== FA 17:2 ==

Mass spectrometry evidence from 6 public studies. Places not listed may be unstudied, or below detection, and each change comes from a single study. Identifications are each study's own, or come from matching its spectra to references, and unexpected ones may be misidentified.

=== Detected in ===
  blood serum (Mus musculus) | 3 studies
  adrenal gland (Mus musculus) | 1 study
  brown adipose tissue (Mus musculus) | 1 study
  ear skin (Mus musculus) | 1 study
  kidney (Mus musculus) | 1 study
  small intestine (Mus musculus) | 1 study
  white adipose tissue (Mus musculus) | 1 study
  blood plasma (Mus musculus) | 1 study
  feces (Mus musculus) | 1 study
  extensor digitorum longus muscle (Mus musculus) | 1 study
  soleus muscle (Mus musculus) | 1 study

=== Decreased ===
  serum of adult male CD2F1 mice bearing C26 colon carcinoma tumors; cachectic vs non-cachectic C26 tumor, both on isocaloric feeding: 1.5x (n=10)
  feces of female C57BL/6J mice bearing subcutaneous tumors; high-cellulose purified diet with 8% inulin vs low-fiber purified diet, both with anti-PD-1: 1.6x (n=6)